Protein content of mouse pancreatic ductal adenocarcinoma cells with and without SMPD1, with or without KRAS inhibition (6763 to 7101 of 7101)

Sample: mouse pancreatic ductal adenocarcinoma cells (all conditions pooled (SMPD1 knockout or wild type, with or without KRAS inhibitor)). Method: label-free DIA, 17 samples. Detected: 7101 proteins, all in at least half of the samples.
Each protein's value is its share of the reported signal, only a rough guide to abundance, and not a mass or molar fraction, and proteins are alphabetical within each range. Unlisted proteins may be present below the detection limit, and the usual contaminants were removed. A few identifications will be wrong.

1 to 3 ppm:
symbol	name
Antxr1	Anthrax toxin receptor 1
Arap1	Arf-GAP with Rho-GAP domain, ANK repeat and PH domain-containing protein 1
Asxl2	Putative Polycomb group protein ASXL2
Atxn7l3	Ataxin-7-like protein 3
B3GNT2	N-acetyllactosaminide beta-1,3-N-acetylglucosaminyltransferase 2
Brap	BRCA1-associated protein
Btbd9	BTB/POZ domain-containing protein 9
Cir1	Corepressor interacting with RBPJ 1
Cntrob	Centrobin
Dcxr	L-xylulose reductase
Diaph3	Protein diaphanous homolog 3
Dzip1l	Cilium assembly protein DZIP1L
Ern1	Serine/threonine-protein kinase/endoribonuclease IRE1
Extl3	Exostosin-like 3
Fam118a	Protein FAM118A
Fnip1	Folliculin-interacting protein 1
Gata5	Transcription factor GATA-5
Hycc1	Hyccin
Itgb1bp1	Integrin beta-1-binding protein 1
Kdm4a	Lysine-specific demethylase 4A
Ldb1	LIM domain-binding protein 1
Lrrc8b	Volume-regulated anion channel subunit LRRC8B
Lysmd1	LysM and putative peptidoglycan-binding domain-containing protein 1
Mboat2	Membrane-bound glycerophospholipid O-acyltransferase 2
Med7	Mediator of RNA polymerase II transcription subunit 7
Mfsd5	Molybdate-anion transporter
Mllt11	Protein AF1q
Msl3	MSL complex subunit 3
Nek1	Serine/threonine-protein kinase Nek1
Nexn	Nexilin
Nus1	Dehydrodolichyl diphosphate synthase complex subunit Nus1
Pank3	Pantothenate kinase 3
Pitpnc1	Cytoplasmic phosphatidylinositol transfer protein 1
Plek2	Pleckstrin-2
Plekha1	Pleckstrin homology domain-containing family A member 1
Polr3e	DNA-directed RNA polymerase III subunit RPC5
Q8BGN9	Required for drug-induced death protein 1
Rab11fip2	Rab11 family-interacting protein 2
Rbl1	Retinoblastoma-like protein 1
Rbm45	RNA-binding protein 45
Rnd3	Rho-related GTP-binding protein RhoE
Rrn3	RNA polymerase I-specific transcription initiation factor RRN3
Sbf2	Myotubularin-related protein 13
Sema4c	Semaphorin-4C
Senp6	Sentrin-specific protease 6
Sgk3	Serine/threonine-protein kinase Sgk3
Sh3bp5	SH3 domain-binding protein 5
Smcr8	Guanine nucleotide exchange protein SMCR8
Snupn	Snurportin-1
Snx10	Sorting nexin-10
Spata13	Isoform of Q5DU57, Spermatogenesis associated 13
Spry2	Protein sprouty homolog 2
Tbc1d25	TBC1 domain family member 25
Tbc1d2b	TBC1 domain family member 2B
Tex2	Testis-expressed protein 2
Tfcp2l1	Transcription factor CP2-like protein 1
Tmem184c	Transmembrane protein 184C
Tnfaip1	BTB/POZ domain-containing adapter for CUL3-mediated RhoA degradation protein 2
Tpcn1	Two pore calcium channel protein 1
Trmt44	Probable tRNA (uracil-O(2)-)-methyltransferase
Usp30	Ubiquitin carboxyl-terminal hydrolase 30
Usp43	Ubiquitin carboxyl-terminal hydrolase 43
Wdr90	WD repeat-containing protein 90
Zbtb14	Zinc finger and BTB domain-containing protein 14
Zfp217	Zinc finger protein 217
Zmynd11	Zinc finger MYND domain-containing protein 11
Znf24	Zinc finger protein 24

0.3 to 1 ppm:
gene	protein
2410002F23Rik	RIKEN cDNA 2410002F23 gene
Aggf1	Angiogenic factor with G patch and FHA domains 1
Ago1	Protein argonaute-1
Aif1l	Allograft inflammatory factor 1-like
Ano8	Isoform of Q6PB70, Anoctamin
Ap4b1	AP-4 complex subunit beta-1
Apc	Adenomatous polyposis coli protein
Appbp2	Amyloid protein-binding protein 2
Armt1	Damage-control phosphatase ARMT1
Atp2b4	Plasma membrane calcium-transporting ATPase 4
Atxn1l	Ataxin-1-like
B4galt6	Beta-1,4-galactosyltransferase 6
Bach1	Transcription regulator protein BACH1
Bcorl1	BCL-6 corepressor-like protein 1
Bfar	Bifunctional apoptosis regulator
Bhlhe41	Class E basic helix-loop-helix protein 41
Birc5	Baculoviral IAP repeat-containing protein 5
Blzf1	Golgin-45
Brat1	Integrator complex assembly factor BRAT1
Brca1	Breast cancer type 1 susceptibility protein homolog
Brf1	Transcription factor IIIB 90 kDa subunit
Brwd3	Bromodomain and WD repeat-containing protein 3
Btd	Biotinidase
C2cd4c	C2 calcium-dependent domain-containing protein 4C
Cables2	CDK5 and ABL1 enzyme substrate 2
Camkk2	Calcium/calmodulin-dependent protein kinase kinase 2
Camsap3	Calmodulin-regulated spectrin-associated protein 3
Cbx4	E3 SUMO-protein ligase CBX4
Ccnc	Cyclin-C
Cdan1	Codanin-1
Cdca2	Cell division cycle-associated protein 2
Cdca5	Sororin
Cdkn1a	Cyclin-dependent kinase inhibitor 1
Cenpf	Centromere protein F
Cenph	Centromere protein H
Cep128	Centrosomal protein of 128 kDa
Cep192	Centrosomal protein 192
Cep76	Centrosomal protein of 76 kDa
Cgrrf1	Cell growth regulator with RING finger domain protein 1
Chd6	Chromodomain-helicase-DNA-binding protein 6
Chpf2	Hexosyltransferase
Ckmt1	Creatine kinase U-type, mitochondrial
Cnnm2	Metal transporter CNNM2
Cntrl	Centriolin
Csnk1e	Casein kinase I isoform epsilon
Cwf19l2	CWF19-like protein 2
Cys1	Isoform of Q8R4T1, Cystin 1
Ddx11	ATP-dependent DNA helicase DDX11
Dgcr6	Protein DGCR6
Dhx40	Probable ATP-dependent RNA helicase DHX40
Dolpp1	Dolichyldiphosphatase 1
Dqx1	ATP-dependent RNA helicase homolog DQX1
Dtx2	Probable E3 ubiquitin-protein ligase DTX2
Dusp16	Dual specificity phosphatase 16
Eapp	E2F-associated phosphoprotein
Entpd7	Ectonucleoside triphosphate diphosphohydrolase 7
Esrra	Steroid hormone receptor ERR1
Faap100	Fanconi anemia core complex-associated protein 100
Fam118b	Protein FAM118B
Fam120b	Constitutive coactivator of peroxisome proliferator-activated receptor gamma
Fam135a	Isoform of Q6NS59, Family with sequence similarity 135, member A
Fancd2	Fanconi anemia group D2 protein homolog
Fbrs	Isoform of Q8R089, Fibrosin
Fem1c	Protein fem-1 homolog C
Frmpd1	FERM and PDZ domain-containing protein 1
Fstl3	Follistatin-related protein 3
Garre1	Granule associated Rac and RHOG effector 1
Gas2	Growth arrest-specific protein 2
Gatb	Glutamyl-tRNA(Gln) amidotransferase subunit B, mitochondrial
Gba2	Non-lysosomal glucosylceramidase
Glt8d1	Glycosyltransferase 8 domain-containing protein 1
Gm13420	Predicted gene 13420
Gmcl1	Germ cell-less protein-like 1
Gpcpd1	Glycerophosphocholine phosphodiesterase GPCPD1
Gpt	Alanine aminotransferase 1
Gse1	Genetic suppressor element 1
Gtpbp2	GTP-binding protein 2
H2-T23	H-2 class I histocompatibility antigen, D-37 alpha chain
Haus2	HAUS augmin-like complex subunit 2
Hbegf	Proheparin-binding EGF-like growth factor
Hdhd3	Haloacid dehalogenase-like hydrolase domain-containing protein 3
Hexim2	Protein HEXIM2
Hgfac	Hepatocyte growth factor activator serine protease
Hoga1	4-hydroxy-2-oxoglutarate aldolase, mitochondrial
Ice2	Little elongation complex subunit 2
Idua	Alpha-L-iduronidase
Ifih1	Interferon-induced helicase C domain-containing protein 1
Ift81	Intraflagellar transport protein 81 homolog
Iftap	Intraflagellar transport-associated protein
Il4r	Interleukin-4 receptor subunit alpha
Inafm2	InaF motif containing 2
Inpp5b	Type II inositol 1,4,5-trisphosphate 5-phosphatase
Iqce	IQ domain-containing protein E
Irak1	Interleukin-1 receptor-associated kinase 1
Irf2	Interferon regulatory factor 2
Itfg2	KICSTOR complex protein ITFG2
Itprip	Inositol 1,4,5-trisphosphate receptor-interacting protein
Katnb1	Katanin p80 WD40 repeat-containing subunit B1
Kdelr3	ER lumen protein-retaining receptor 3
Kdm6a	Lysine-specific demethylase 6A
Klhl25	Kelch-like protein 25
Kmt2c	Histone-lysine N-methyltransferase 2C
Kmt5a	N-lysine methyltransferase KMT5A
Lats1	Serine/threonine-protein kinase LATS1
Lcp1	Plastin-2
Lipt2	Octanoyl-[acyl-carrier-protein]:protein N-octanoyltransferase LIPT2, mitochondrial
Lrig1	Leucine-rich repeats and immunoglobulin-like domains protein 1
Lrrc75a	Leucine-rich repeat-containing protein 75A
Lyrm2	LYR motif-containing protein 2
Map4k2	Mitogen-activated protein kinase kinase kinase kinase 2
Mast4	Microtubule-associated serine/threonine-protein kinase 4
Mastl	Serine/threonine-protein kinase greatwall
Meak7	MTOR-associated protein MEAK7
Melk	Maternal embryonic leucine zipper kinase
Mettl17	Ribosome assembly protein METTL17, mitochondrial
Mettl8	tRNA N(3)-cytidine methyltransferase METTL8, mitochondrial
Mgat5	Alpha-1,6-mannosylglycoprotein 6-beta-N-acetylglucosaminyltransferase A
Mipol1	Isoform of Q9D9F8, Mirror-image polydactyly 1
Mkrn1	E3 ubiquitin-protein ligase makorin-1
Mmp11	Stromelysin-3
Mocs1	Molybdenum cofactor biosynthesis protein 1
Mospd1	Motile sperm domain-containing protein 1
Mtmr4	Phosphatidylinositol-3,5-bisphosphate 3-phosphatase MTMR4
Mto1	5-taurinomethyluridine-[tRNA] synthase subunit MTO1, mitochondrial
Mynn	Myoneurin
Naa80	N-alpha-acetyltransferase 80
Ndc80	Kinetochore protein NDC80 homolog
Nedd9	Enhancer of filamentation 1
Nepro	Nucleolus and neural progenitor protein
Neurl4	Neuralized-like protein 4
Ngly1	Peptide-N(4)-(N-acetyl-beta-glucosaminyl)asparagine amidase
Nktr	NK-tumor recognition protein
Nlrx1	NLR family member X1
Nme6	Nucleoside diphosphate kinase 6
Nmi	N-myc-interactor
Nrp1	Neuropilin-1
Nsd3	Histone-lysine N-methyltransferase NSD3
Nudt22	Uridine diphosphate glucose pyrophosphatase NUDT22
Ofd1	Centriole and centriolar satellite protein OFD1
Orc1	Origin recognition complex subunit 1
Osbpl5	Oxysterol-binding protein-related protein 5
Paat	ATPase PAAT
Papolg	Poly(A) polymerase gamma
Parp2	Poly [ADP-ribose] polymerase 2
Pars2	Probable proline--tRNA ligase, mitochondrial
Pbp2	Phosphatidylethanolamine-binding protein 2
Pcbp4	Poly(rC)-binding protein 4
Per1	Period circadian protein homolog 1
Pex13	Peroxisomal membrane protein PEX13
Phf8	Histone lysine demethylase PHF8
Phka1	Phosphorylase b kinase regulatory subunit alpha, skeletal muscle isoform
Phkb	Phosphorylase b kinase regulatory subunit beta
Pigo	Isoform of Q9JJI6, GPI ethanolamine phosphate transferase 3
Plce1	1-phosphatidylinositol 4,5-bisphosphate phosphodiesterase epsilon-1
Plekhg2	Pleckstrin homology domain-containing family G member 2
Plekhm2	Isoform of Q80TQ5, Pleckstrin homology domain containing, family M (with RUN domain) member 2
Prkab2	5'-AMP-activated protein kinase subunit beta-2
Prodh	Proline dehydrogenase 1, mitochondrial
Prune2	Protein prune homolog 2
Rad18	E3 ubiquitin-protein ligase RAD18
Rad51	DNA repair protein RAD51 homolog 1
Rad51ap1	RAD51-associated protein 1
Ralbp1	RalA-binding protein 1
Rapgef2	Rap guanine nucleotide exchange factor 2
Rbfa	Putative ribosome-binding factor A, mitochondrial
Rbl2	Retinoblastoma-like protein 2
Rbp2	Retinol-binding protein 2
Rbsn	Rabenosyn-5
Rcbtb1	Isoform of Q6NXM2, Regulator of chromosome condensation (RCC1) and BTB (POZ) domain containing protein 1
Rilpl1	RILP-like protein 1
Rnf187	E3 ubiquitin-protein ligase RNF187
Rnft1	E3 ubiquitin-protein ligase RNFT1
Rspry1	RING finger and SPRY domain-containing protein 1
Rufy3	Protein RUFY3
Rxra	Retinoic acid receptor RXR-alpha
S1pr2	Sphingosine 1-phosphate receptor 2
Sat2	Thialysine N-epsilon-acetyltransferase
Selenoo	Protein adenylyltransferase SelO, mitochondrial
Setbp1	SET-binding protein
Sh3bp1	SH3 domain-binding protein 1
Sh3bp5l	SH3 domain-binding protein 5-like
Sh3pxd2a	SH3 and PX domain-containing protein 2A
Sirt4	NAD-dependent protein lipoamidase sirtuin-4, mitochondrial
Sirt7	NAD-dependent protein deacetylase sirtuin-7
Slc25a40	Mitochondrial glutathione transporter SLC25A40
Slc35a3	Isoform of Q8R1T4, Solute carrier family 35 (UDP-N-acetylglucosamine (UDP-GlcNAc) transporter), member 3
Smad5	Mothers against decapentaplegic homolog 5
Smarca2	SWI/SNF-related matrix-associated actin-dependent regulator of chromatin subfamily A member 2
Snx13	Sorting nexin-13
Snx14	Sorting nexin-14
Sppl3	Signal peptide peptidase-like 3
Srr	Serine racemase
Ss18l1	Calcium-responsive transactivator
Ssbp2	Single-stranded DNA-binding protein 2
St3gal1	CMP-N-acetylneuraminate-beta-galactosamide-alpha-2,3-sialyltransferase 1
Suco	SUN domain-containing ossification factor
Sugp2	SURP and G-patch domain-containing protein 2
Szt2	KICSTOR complex protein SZT2
Tab3	TGF-beta-activated kinase 1 and MAP3K7-binding protein 3
Taf13	Transcription initiation factor TFIID subunit 13
Tamalin	General receptor for phosphoinositides 1-associated scaffold protein
Tatdn2	TatD DNase domain containing 2
Tbc1d24	TBC1 domain family member 24
Tbc1d4	TBC1 domain family member 4
Tdrd7	Tudor domain-containing protein 7
Tead4	Transcriptional enhancer factor TEF-3
Tfcp2	Alpha-globin transcription factor CP2
Tfdp1	Transcription factor Dp-1
Thap12	52 kDa repressor of the inhibitor of the protein kinase
Tjp3	Isoform of Q9QXY1, Tight junction protein 3
Tle1	Transducin-like enhancer protein 1
Tlk1	Serine/threonine-protein kinase tousled-like 1
Tmem132a	Transmembrane protein 132A
Tmem171	Transmembrane protein 171
Topors	E3 ubiquitin-protein ligase Topors
Trmt11	tRNA (guanine(10)-N(2))-methyltransferase TRMT11
Tsc1	Hamartin
Tspan5	Tetraspanin-5
Ttc28	Tetratricopeptide repeat protein 28
Ttc3	Isoform of O88196, RING-type E3 ubiquitin transferase
Ttk	Dual specificity protein kinase TTK
Tubgcp5	Gamma-tubulin complex component 5
Urgcp	Up-regulator of cell proliferation
Vav2	Guanine nucleotide exchange factor VAV2
Vldlr	Very low-density lipoprotein receptor
Vps13b	Intermembrane lipid transfer protein VPS13B
Vps13d	Isoform of B1ART2, Vacuolar protein sorting 13D
Wdr13	WD repeat-containing protein 13
Wdr19	WD repeat-containing protein 19
Wdr76	WD repeat-containing protein 76
Wdsub1	WD repeat, SAM and U-box domain-containing protein 1
Zbtb21	Zinc finger and BTB domain containing 21
Zdhhc13	Palmitoyltransferase ZDHHC13
Zfp275	Zinc finger protein 275
Zfp7	Zinc finger protein 7
Zfyve9	Zinc finger FYVE domain-containing protein
Zmym1	Isoform of Q3TJB1, Zinc finger, MYM domain containing 1
Znf260	Zinc finger protein 260
Znf511	Zinc finger protein 511
Znf513	Zinc finger protein 513
Znf516	Zinc finger protein 516
Znf827	Zinc finger protein 827

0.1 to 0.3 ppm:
symbol	protein
Apbb1	Amyloid beta precursor protein binding family B member 1
Atg4a	Cysteine protease ATG4A
Atpsckmt	ATP synthase subunit C lysine N-methyltransferase
Bdp1	Transcription factor TFIIIB component B'' homolog
Cacnb2	Voltage-dependent L-type calcium channel subunit beta-2
Ccnl2	Cyclin-L2
Dcun1d4	DCN1-like protein 4
Dus2	tRNA-dihydrouridine(20) synthase [NAD(P)+]-like
Frmd6	FERM domain-containing protein 6
Hapstr1	HUWE1-associated protein modifying stress responses
Hps1	BLOC-3 complex member HPS1
Ift172	Intraflagellar transport protein 172 homolog
Irf6	Interferon regulatory factor 6
Msantd2	Myb/SANT-like DNA-binding domain-containing protein 2
Osbpl7	Oxysterol-binding protein
Phf1	PHD finger protein 1
Ric1	Guanine nucleotide exchange factor subunit RIC1
Rnf170	E3 ubiquitin-protein ligase RNF170
Shprh	E3 ubiquitin-protein ligase SHPRH
Sirt1	NAD-dependent protein deacetylase sirtuin-1
Slc50a1	Sugar transporter SWEET1
Slx4	Structure-specific endonuclease subunit SLX4
Tent2	Poly(A) RNA polymerase GLD2
Terf1	Telomeric repeat-binding factor 1
Tonsl	Tonsoku-like protein
Usp40	Ubiquitin carboxyl-terminal hydrolase 40
Zfc3h1	Zinc finger, C3H1-type containing
Zfp617	Zfp617 protein

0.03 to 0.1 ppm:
gene_name	protein_name
Lrig2	Leucine-rich repeats and immunoglobulin-like domains protein 2
Zfp953	Zinc finger protein 953